== 4-Ureidobutyric acid ==

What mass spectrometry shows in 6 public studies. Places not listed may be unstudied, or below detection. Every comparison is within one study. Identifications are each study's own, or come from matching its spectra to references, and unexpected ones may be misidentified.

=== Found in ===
- feces (Homo sapiens) | 2 studies
- urine (Homo sapiens) | 2 studies
- rumen fluid (Ovis aries) | 1 study
- feces (microbial community with Homo sapiens) | 1 study

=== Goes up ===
- week 2 vs week 1 after diagnosis — stool of people with primary Clostridioides difficile infection — 2.1-fold (n=46)
- week 4 vs week 1 after diagnosis — stool of people with primary Clostridioides difficile infection — 2.3-fold (n=36)